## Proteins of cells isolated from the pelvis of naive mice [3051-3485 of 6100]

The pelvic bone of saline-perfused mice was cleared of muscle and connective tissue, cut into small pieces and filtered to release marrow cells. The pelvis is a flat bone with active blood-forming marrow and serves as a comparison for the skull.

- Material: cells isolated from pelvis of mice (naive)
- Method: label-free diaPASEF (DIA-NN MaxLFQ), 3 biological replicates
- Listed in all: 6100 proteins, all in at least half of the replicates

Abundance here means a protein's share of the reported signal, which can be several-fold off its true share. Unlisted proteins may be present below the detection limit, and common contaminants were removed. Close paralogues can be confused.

3051. Pgam5 [Q8BX10] | 37 ppm
3052. Kmt2a [P55200] | 37 ppm
3053. Hint2 [Q9D0S9] | 37 ppm
3054. Smim11 [Q99J19] | 37 ppm
3055. Polr2b [Q8CFI7] | 37 ppm
3056. Ufsp2 [Q99K23] | 37 ppm
3057. Swi5 [Q8K3D3] | 37 ppm
3058. Acaca [Q5SWU9] | 37 ppm
3059. Itsn1 [Q9Z0R4] | 37 ppm
3060. Myot [Q9JIF9] | 37 ppm
3061. Rwdd1 [Q9CQK7] | 37 ppm
3062. Luc7l [Q9CYI4] | 37 ppm
3063. Golgb1 [E9PVZ8] | 37 ppm
3064. Cops3 [O88543] | 37 ppm
3065. Rasa3 [Q60790] | 37 ppm
3066. Ndrg1 [Q62433] | 37 ppm
3067. Hspb1 [P14602] | 37 ppm
3068. Stat6 [P52633] | 37 ppm
3069. Sptlc1 [O35704] | 36 ppm
3070. Acacb [E9Q4Z2] | 36 ppm
3071. Znf638 [Q61464] | 36 ppm
3072. Bccip [Q9CWI3] | 36 ppm
3073. Dpp7 [Q9ET22] | 36 ppm
3074. Exoc1 [Q8R3S6] | 36 ppm
3075. Gata1 [P17679] | 36 ppm
3076. Rbbp6 [P97868] | 36 ppm
3077. Scaf11 [E9PZM7] | 36 ppm
3078. Arl8b [Q9CQW2] | 36 ppm
3079. Myd88 [P22366] | 36 ppm
3080. Thsd1 [Q9JM61] | 36 ppm
3081. Mrps22 [Q9CXW2] | 36 ppm
3082. Ncbp3 [Q8BZR9] | 36 ppm
3083. Exosc4 [Q921I9] | 36 ppm
3084. Appl1 [Q8K3H0] | 36 ppm
3085. Mapkapk3 [Q3UMW7] | 36 ppm
3086. Slco1c1 [Q9ERB5] | 36 ppm
3087. Synj1 [Q8CHC4] | 36 ppm
3088. Kif16b [B1AVY7] | 36 ppm
3089. Stag1 [Q9D3E6] | 36 ppm
3090. Ikzf1 [Q03267] | 36 ppm
3091. Tsnax [Q9QZE7] | 36 ppm
3092. Tsfm [Q9CZR8] | 36 ppm
3093. Flad1 [Q8R123] | 36 ppm
3094. Mtmr3 [Q8K296] | 36 ppm
3095. Arl1 [P61211] | 36 ppm
3096. Crk [Q64010] | 36 ppm
3097. Prkab1 [Q9R078] | 36 ppm
3098. Acot2 [Q9QYR9] | 36 ppm
3099. Hspa2 [P17156] | 36 ppm
3100. Fpr1 [P33766] | 36 ppm
3101. Eef2k [O08796] | 36 ppm
3102. Sorl1 [O88307] | 36 ppm
3103. Dctpp1 [Q9QY93] | 36 ppm
3104. Znf148 [Q61624] | 36 ppm
3105. Rab3il1 [Q8VDV3] | 36 ppm
3106. Rela [Q04207] | 36 ppm
3107. Coasy [Q9DBL7] | 36 ppm
3108. Map3k2 [Q61083] | 36 ppm
3109. Sacm1l [Q9EP69] | 36 ppm
3110. Cdk2ap1 [O35207] | 36 ppm
3111. Aak1 [Q3UHJ0] | 36 ppm
3112. Ctps1 [P70698] | 36 ppm
3113. Mpc2 [Q9D023] | 36 ppm
3114. Celf1 [P28659] | 36 ppm
3115. Msrb1 [Q9JLC3] | 36 ppm
3116. Xkr7 [Q5GH64] | 36 ppm
3117. Pde12 [Q3TIU4] | 36 ppm
3118. Unc13d [B2RUP2] | 36 ppm
3119. Tm9sf4 [Q8BH24] | 36 ppm
3120. Gins3 [Q9CY94] | 36 ppm
3121. Rer1 [Q9CQU3] | 36 ppm
3122. Atp13a1 [Q9EPE9] | 36 ppm
3123. Bcas2 [Q9D287] | 36 ppm
3124. Gp5 [O08742] | 36 ppm
3125. Siglec12 [Q91Y57] | 36 ppm
3126. Ddx24 [Q9ESV0] | 35 ppm
3127. Aspscr1 [Q8VBT9] | 35 ppm
3128. Sgpl1 [Q8R0X7] | 35 ppm
3129. Dera [Q91YP3] | 35 ppm
3130. Ftsj3 [Q9DBE9] | 35 ppm
3131. Itih5 [Q8BJD1] | 35 ppm
3132. Spata31d1d [E9Q5W2] | 35 ppm
3133. Ktn1 [Q61595] | 35 ppm
3134. Tifa [Q793I8] | 35 ppm
3135. Mdc1 [Q5PSV9] | 35 ppm
3136. Rabep1 [O35551] | 35 ppm
3137. Hmg20a [Q9DC33] | 35 ppm
3138. Kndc1 [Q0KK55] | 35 ppm
3139. Ppp1r11 [Q8K1L5] | 35 ppm
3140. Ermap [Q9JLN5] | 35 ppm
3141. Fmo1 [P50285] | 35 ppm
3142. Pdcl [Q9DBX2] | 35 ppm
3143. Cdkn2aip [Q8BI72] | 35 ppm
3144. Kera [O35367] | 35 ppm
3145. Poldip2 [Q91VA6] | 35 ppm
3146. Mgll [O35678] | 35 ppm
3147. Dglucy [Q8BH86] | 35 ppm
3148. Psd4 [Q8BLR5] | 35 ppm
3149. Ankrd17 [Q99NH0] | 35 ppm
3150. Srgap2 [Q91Z67] | 35 ppm
3151. Pals2 [Q9JLB0] | 35 ppm
3152. Sec16a [E9QAT4] | 35 ppm
3153. Itga8 [A2ARA8] | 35 ppm
3154. Akap8 [Q9DBR0] | 35 ppm
3155. Prpsap2 [Q8R574] | 35 ppm
3156. Usp47 [Q8BY87] | 35 ppm
3157. Ncaph2 [Q8BSP2] | 35 ppm
3158. Malt1 [Q2TBA3] | 35 ppm
3159. Irgm1 [Q60766] | 35 ppm
3160. Eif4g3 [Q80XI3] | 35 ppm
3161. Ctsk [P55097] | 35 ppm
3162. Taco1 [Q8K0Z7] | 35 ppm
3163. Galnt1 [O08912] | 35 ppm
3164. Pgm2l1 [Q8CAA7] | 35 ppm
3165. Mtmr10 [Q7TPM9] | 35 ppm
3166. Gstm3 [P19639] | 35 ppm
3167. Csnk1a1 [Q8BK63] | 35 ppm
3168. Pcif1 [P59114] | 35 ppm
3169. Dcaf8 [Q8N7N5] | 35 ppm
3170. Mecp2 [Q9Z2D6] | 34 ppm
3171. Noc4l [Q8BHY2] | 34 ppm
3172. Spast [Q9QYY8] | 34 ppm
3173. Fam136a [Q9CR98] | 34 ppm
3174. Comtd1 [Q8BIG7] | 34 ppm
3175. Ddx50 [Q99MJ9] | 34 ppm
3176. Vwf [Q8CIZ8] | 34 ppm
3177. Senp7 [Q8BUH8] | 34 ppm
3178. Abca17 [E9PX95] | 34 ppm
3179. Icam2 [P35330] | 34 ppm
3180. Tbcd [Q8BYA0] | 34 ppm
3181. Cip2a [Q8BWY9] | 34 ppm
3182. Timeless [Q9R1X4] | 34 ppm
3183. Kdm1a [Q6ZQ88] | 34 ppm
3184. Odf2 [A3KGV1] | 34 ppm
3185. Sec61a2 [Q9JLR1] | 34 ppm
3186. Ankib1 [Q6ZPS6] | 34 ppm
3187. Glipr2 [Q9CYL5] | 34 ppm
3188. Mrpl57 [Q9CQF8] | 34 ppm
3189. Pgrmc2 [Q80UU9] | 34 ppm
3190. Fxyd5 [P97808] | 34 ppm
3191. Surf1 [P09925] | 34 ppm
3192. P06344 (H-2 class II histocompatibility antigen, A-U beta chain) | 34 ppm
3193. Mrpl39 [Q9JKF7] | 34 ppm
3194. Cpt1b [Q924X2] | 34 ppm
3195. Bst2 [Q8R2Q8] | 34 ppm
3196. Chmp7 [Q8R1T1] | 34 ppm
3197. Kti12 [Q9D1R2] | 34 ppm
3198. Runx1 [Q03347] | 34 ppm
3199. Stx5 [Q8K1E0] | 34 ppm
3200. Hat1 [Q8BY71] | 34 ppm
3201. Arid1b [E9Q4N7] | 34 ppm
3202. Ndc80 [Q9D0F1] | 34 ppm
3203. Dhodh [O35435] | 34 ppm
3204. Arsa [P50428] | 34 ppm
3205. Cd180 [Q62192] | 34 ppm
3206. Vps36 [Q91XD6] | 34 ppm
3207. Mnat1 [P51949] | 34 ppm
3208. Ptges3l [Q9D9A7] | 34 ppm
3209. Sms [P97355] | 34 ppm
3210. Wnt6 [P22727] | 34 ppm
3211. Cpsf2 [O35218] | 34 ppm
3212. Cnpy3 [Q9DAU1] | 34 ppm
3213. Skic3 [F8VPK0] | 34 ppm
3214. Nubp2 [Q9R061] | 34 ppm
3215. Septin6 [Q9R1T4] | 34 ppm
3216. Ddah2 [Q99LD8] | 34 ppm
3217. Dlgap4 [B1AZP2] | 34 ppm
3218. Zfp790 [Q80ZX2] | 34 ppm
3219. Ticrr [Q8BQ33] | 34 ppm
3220. Pwp1 [Q99LL5] | 34 ppm
3221. Dnajb2 [Q9QYI5] | 34 ppm
3222. Numb [Q9QZS3] | 34 ppm
3223. Cep135 [Q6P5D4] | 34 ppm
3224. Niban2 [Q8R1F1] | 34 ppm
3225. Bod1l [E9Q6J5] | 34 ppm
3226. Cd84 [Q18PI6] | 34 ppm
3227. Ddhd1 [Q80YA3] | 34 ppm
3228. Ylpm1 [Q9R0I7] | 33 ppm
3229. Kif13b [A0A286YCV9] | 33 ppm
3230. Dock5 [B2RY04] | 33 ppm
3231. Cdk11b [P24788] | 33 ppm
3232. Apaf1 [O88879] | 33 ppm
3233. Ube2g2 [P60605] | 33 ppm
3234. Pik3cd [O35904] | 33 ppm
3235. Crlf2 [Q8CII9] | 33 ppm
3236. Zfr [O88532] | 33 ppm
3237. Uba6 [Q8C7R4] | 33 ppm
3238. Macrod1 [Q922B1] | 33 ppm
3239. Tnks1bp1 [P58871] | 33 ppm
3240. Arhgef18 [Q6P9R4] | 33 ppm
3241. Kif2c [Q922S8] | 33 ppm
3242. Rnf123 [Q5XPI3] | 33 ppm
3243. Pkn2 [Q8BWW9] | 33 ppm
3244. Mphosph10 [Q810V0] | 33 ppm
3245. Akr1c13 [Q8VC28] | 33 ppm
3246. Rpa3 [Q9CQ71] | 33 ppm
3247. Stk38 [Q91VJ4] | 33 ppm
3248. Cacna2d1 [O08532] | 33 ppm
3249. Fcho1 [Q8K285] | 33 ppm
3250. Wdr33 [Q8K4P0] | 33 ppm
3251. Exosc6 [Q8BTW3] | 33 ppm
3252. Rpl29 [P47915] | 33 ppm
3253. Gla [P51569] | 33 ppm
3254. Sco1 [Q5SUC9] | 33 ppm
3255. Lsm1 [Q8VC85] | 33 ppm
3256. Il1rap [Q61730] | 33 ppm
3257. Bpnt1 [Q9Z0S1] | 33 ppm
3258. Ss18 [Q62280] | 33 ppm
3259. Fnbp4 [Q6ZQ03] | 33 ppm
3260. Sp140 [Q6NSQ5] | 33 ppm
3261. Bicd2 [Q921C5] | 33 ppm
3262. Man2a1 [P27046] | 33 ppm
3263. Unc79 [Q0KK59] | 33 ppm
3264. Pes1 [Q9EQ61] | 33 ppm
3265. Stag2 [O35638] | 33 ppm
3266. Cenpi [Q8K1K4] | 33 ppm
3267. Trappc6b [Q9D289] | 33 ppm
3268. Ccnk [O88874] | 33 ppm
3269. Gbf1 [Q6DFZ1] | 33 ppm
3270. Ap3b1 [Q9Z1T1] | 33 ppm
3271. Ube4a [E9Q735] | 33 ppm
3272. Tesl1 [B1AXB9] | 33 ppm
3273. Heatr3 [Q8BQM4] | 33 ppm
3274. Vamp7 [P70280] | 33 ppm
3275. Cd163 [Q2VLH6] | 33 ppm
3276. Itm2b [O89051] | 33 ppm
3277. Lsr [Q99KG5] | 33 ppm
3278. Hkdc1 [Q91W97] | 33 ppm
3279. Snx9 [Q91VH2] | 33 ppm
3280. Pex19 [Q8VCI5] | 33 ppm
3281. Rab4b [Q91ZR1] | 33 ppm
3282. Setx [A2AKX3] | 33 ppm
3283. Abr [Q5SSL4] | 33 ppm
3284. Sdcbp [O08992] | 33 ppm
3285. Rcn2 [Q8BP92] | 33 ppm
3286. Gbp9 [Q8BTS3] | 33 ppm
3287. Cdc40 [Q9DC48] | 33 ppm
3288. Sbno2 [Q7TNB8] | 33 ppm
3289. Gmppa [Q922H4] | 33 ppm
3290. Galt [Q03249] | 33 ppm
3291. Tacc3 [Q9JJ11] | 33 ppm
3292. Ubfd1 [Q78JW9] | 33 ppm
3293. Mccc1 [Q99MR8] | 33 ppm
3294. Q3TQI7 (Splicing factor C9orf78 homolog) | 33 ppm
3295. Thbs4 [Q9Z1T2] | 33 ppm
3296. Wdr55 [Q9CX97] | 33 ppm
3297. Mrpl13 [Q9D1P0] | 33 ppm
3298. Lrrc25 [Q8K1T1] | 33 ppm
3299. Dffa [O54786] | 33 ppm
3300. Golga5 [Q9QYE6] | 33 ppm
3301. Padi2 [Q08642] | 33 ppm
3302. Vac14 [Q80WQ2] | 33 ppm
3303. Hmga1 [P17095] | 33 ppm
3304. Rbm4/Rbm4b [Q8C7Q4] | 33 ppm
3305. Gm11639 [A0A1D5RLM8] | 33 ppm
3306. Rgs14 [P97492] | 33 ppm
3307. Endod1 [Q8C522] | 33 ppm
3308. Rab5a [Q9CQD1] | 32 ppm
3309. Vamp3/Vamp2 [P63024] | 32 ppm
3310. Tipin [Q91WA1] | 32 ppm
3311. Topbp1 [Q6ZQF0] | 32 ppm
3312. Btaf1 [E9QAE3] | 32 ppm
3313. Emc8 [O70378] | 32 ppm
3314. Adprs [Q8CG72] | 32 ppm
3315. Usp13 [Q5BKP2] | 32 ppm
3316. Rbbp5 [Q8BX09] | 32 ppm
3317. Rnf113a2 [Q14B01] | 32 ppm
3318. Klc1 [O88447] | 32 ppm
3319. Ace2 [Q8R0I0] | 32 ppm
3320. Abcf3 [Q8K268] | 32 ppm
3321. Cp [Q61147] | 32 ppm
3322. Hgfac [Q9R098] | 32 ppm
3323. Sfswap [Q3USH5] | 32 ppm
3324. Hbb-y [P02104] | 32 ppm
3325. Ripk1 [Q60855] | 32 ppm
3326. Igha [A0A0A6YXW6] | 32 ppm
3327. Auh [Q9JLZ3] | 32 ppm
3328. Slc4a1ap [E9PX68] | 32 ppm
3329. Sdf2l1 [Q9ESP1] | 32 ppm
3330. Pole3 [Q9JKP7] | 32 ppm
3331. Sh3glb2 [Q8R3V5] | 32 ppm
3332. Enoph1 [Q8BGB7] | 32 ppm
3333. Hspa1b [P17879] | 32 ppm
3334. Aldh7a1 [Q9DBF1] | 32 ppm
3335. Zmat2 [Q9CPW7] | 32 ppm
3336. Wrnip1 [Q91XU0] | 32 ppm
3337. Olfml2b [Q3V1G4] | 32 ppm
3338. 4930512M02Rik [Q5SQK8] | 32 ppm
3339. Dock10 [Q8BZN6] | 32 ppm
3340. Thoc1 [Q8R3N6] | 32 ppm
3341. Pcyox1l [Q8C7K6] | 32 ppm
3342. Marcksl1 [P28667] | 32 ppm
3343. Nmi [O35309] | 32 ppm
3344. Cnot2 [Q8C5L3] | 32 ppm
3345. Orc6 [Q9WUJ8] | 32 ppm
3346. Nanp [Q9CPT3] | 32 ppm
3347. Rad51ap1 [Q8C551] | 32 ppm
3348. Abcd1 [P48410] | 32 ppm
3349. Commd9 [Q8K2Q0] | 32 ppm
3350. Sec61a1 [P61620] | 32 ppm
3351. Hars2 [Q99KK9] | 32 ppm
3352. Nfkb1 [P25799] | 32 ppm
3353. Srpra [Q9DBG7] | 32 ppm
3354. Pea15 [Q62048] | 32 ppm
3355. Fkbp9 [Q9Z247] | 32 ppm
3356. Ifitm3 [Q9CQW9] | 32 ppm
3357. Gphn [Q8BUV3] | 32 ppm
3358. Serpinb2 [P12388] | 32 ppm
3359. Serpina10 [Q8R121] | 32 ppm
3360. Dnajc19 [Q9CQV7] | 32 ppm
3361. Nisch [Q80TM9] | 32 ppm
3362. Aup1 [P70295] | 32 ppm
3363. Stub1 [Q9WUD1] | 32 ppm
3364. Uchl4/Uchl3 [P58321] | 32 ppm
3365. Stk11 [Q9WTK7] | 32 ppm
3366. Adi1 [Q99JT9] | 32 ppm
3367. Mrps28 [Q9CY16] | 32 ppm
3368. Pitpnc1 [Q8K4R4] | 32 ppm
3369. Snx18 [Q91ZR2] | 32 ppm
3370. Gvin1 [Q80SU7] | 32 ppm
3371. Coq6 [Q8R1S0] | 32 ppm
3372. Smarcb1 [Q9Z0H3] | 31 ppm
3373. Ddx43 [D3Z6P9] | 31 ppm
3374. Ly75 [Q60767] | 31 ppm
3375. Tex10 [Q3URQ0] | 31 ppm
3376. Alcam [Q61490] | 31 ppm
3377. Dhx36 [Q8VHK9] | 31 ppm
3378. Tmsb10 [Q6ZWY8] | 31 ppm
3379. Aatf [Q9JKX4] | 31 ppm
3380. Stk17b [Q8BG48] | 31 ppm
3381. Cwc22 [Q8C5N3] | 31 ppm
3382. Oas1a [P11928] | 31 ppm
3383. Ythdf1 [P59326] | 31 ppm
3384. Coa3 [Q9D2R6] | 31 ppm
3385. Mapk13 [Q9Z1B7] | 31 ppm
3386. Ogdhl [E9Q7L0] | 31 ppm
3387. Poc1b [Q8BHD1] | 31 ppm
3388. Saal1 [Q9D2C2] | 31 ppm
3389. Meaf6 [Q2VPQ9] | 31 ppm
3390. Eif2a [Q8BJW6] | 31 ppm
3391. Crtc2 [Q3U182] | 31 ppm
3392. Tns1 [E9Q0S6] | 31 ppm
3393. Exoc2 [Q9D4H1] | 31 ppm
3394. Col9a1 [Q05722] | 31 ppm
3395. Kgd4 [Q9CQX8] | 31 ppm
3396. Mrpl41 [Q9CQN7] | 31 ppm
3397. Otud4 [B2RRE7] | 31 ppm
3398. Ctnnd1 [P30999] | 31 ppm
3399. Grm5 [Q3UVX5] | 31 ppm
3400. Tbcc [Q8VCN9] | 31 ppm
3401. Asrgl1 [Q8C0M9] | 31 ppm
3402. Wrn [O09053] | 31 ppm
3403. Washc2 [Q6PGL7] | 31 ppm
3404. Nat10 [Q8K224] | 31 ppm
3405. Pigs [Q6PD26] | 31 ppm
3406. Anapc2 [Q8BZQ7] | 31 ppm
3407. Lrp2 [A2ARV4] | 31 ppm
3408. Sympk [Q80X82] | 31 ppm
3409. Sdhd [Q9CXV1] | 31 ppm
3410. Hectd4 [E9Q2E4] | 31 ppm
3411. Nfyb [P63139] | 31 ppm
3412. Sez6l [Q6P1D5] | 31 ppm
3413. Dcaf7 [P61963] | 31 ppm
3414. Rapgef2 [Q8CHG7] | 31 ppm
3415. Mrpl43 [Q99N89] | 31 ppm
3416. Fam98b [Q80VD1] | 31 ppm
3417. Sec23a [Q01405] | 31 ppm
3418. Rbm6 [S4R1W5] | 31 ppm
3419. Slfn1 [Q9Z0I7] | 31 ppm
3420. Aurkb [O70126] | 31 ppm
3421. Rtf1 [A2AQ19] | 31 ppm
3422. Sox5/Sox6 [P35710] | 31 ppm
3423. Csnk2a2 [O54833] | 31 ppm
3424. Scrib [Q80U72] | 31 ppm
3425. Cryzl1 [Q921W4] | 31 ppm
3426. Mad1l1 [Q9WTX8] | 31 ppm
3427. Aga [Q64191] | 31 ppm
3428. Taf10 [Q8K0H5] | 31 ppm
3429. Ctdp1 [Q7TSG2] | 31 ppm
3430. Phip [Q8VDD9] | 31 ppm
3431. Mettl9 [Q9EPL4] | 31 ppm
3432. Irak4 [Q8R4K2] | 31 ppm
3433. Map7d1 [A2AJI0] | 31 ppm
3434. Acox3 [Q9EPL9] | 31 ppm
3435. Ccdc77 [Q9CZH8] | 31 ppm
3436. Eef1e1 [Q9D1M4] | 31 ppm
3437. Nek6/Nek7 [Q9ES70] | 31 ppm
3438. Abhd11 [Q8K4F5] | 31 ppm
3439. Ppic [P30412] | 31 ppm
3440. Ptpn18 [Q61152] | 31 ppm
3441. Mfsd10 [Q9D2V8] | 31 ppm
3442. Icam1 [P13597] | 31 ppm
3443. Klhl41 [A2AUC9] | 31 ppm
3444. Ube3a [O08759] | 31 ppm
3445. Emc7 [Q9EP72] | 31 ppm
3446. Usp8 [Q80U87] | 31 ppm
3447. Exog [Q8C163] | 31 ppm
3448. Cic [Q924A2] | 31 ppm
3449. Rprd2 [Q6NXI6] | 31 ppm
3450. Apool [Q78IK4] | 31 ppm
3451. Dlgap5 [Q8K4R9] | 31 ppm
3452. Akr1b7 [P21300] | 30 ppm
3453. Eci2 [Q9WUR2] | 30 ppm
3454. Usp19 [Q3UJD6] | 30 ppm
3455. Cenpc [P49452] | 30 ppm
3456. Wdr3 [Q8BHB4] | 30 ppm
3457. Nin [Q61043] | 30 ppm
3458. Sec13 [Q9D1M0] | 30 ppm
3459. Mtx2 [O88441] | 30 ppm
3460. Ranbp9 [P69566] | 30 ppm
3461. Tbl2 [Q9R099] | 30 ppm
3462. Polr2e [Q80UW8] | 30 ppm
3463. Synpo2l [Q8BWB1] | 30 ppm
3464. Irf2bpl [Q8K3X4] | 30 ppm
3465. Nudt9 [Q8BVU5] | 30 ppm
3466. Fli1 [P26323] | 30 ppm
3467. Ifrd2 [Q9D8U0] | 30 ppm
3468. Scaf8 [Q6DID3] | 30 ppm
3469. Omd [O35103] | 30 ppm
3470. Ehd2 [Q8BH64] | 30 ppm
3471. Selplg [Q62170] | 30 ppm
3472. Clu [Q06890] | 30 ppm
3473. Trim72 [Q1XH17] | 30 ppm
3474. Ergic1 [Q9DC16] | 30 ppm
3475. Gfpt1 [P47856] | 30 ppm
3476. Atp8a1 [P70704] | 30 ppm
3477. Scrn3 [Q3TMH2] | 30 ppm
3478. Med10 [Q9CXU0] | 30 ppm
3479. Rfc3 [Q8R323] | 30 ppm
3480. Clec2d [Q91V08] | 30 ppm
3481. Nsdhl [Q9R1J0] | 30 ppm
3482. Elp1 [Q7TT37] | 30 ppm
3483. Bud13 [Q8R149] | 30 ppm
3484. Xrcc5 [P27641] | 30 ppm
3485. Mccc2 [Q3ULD5] | 30 ppm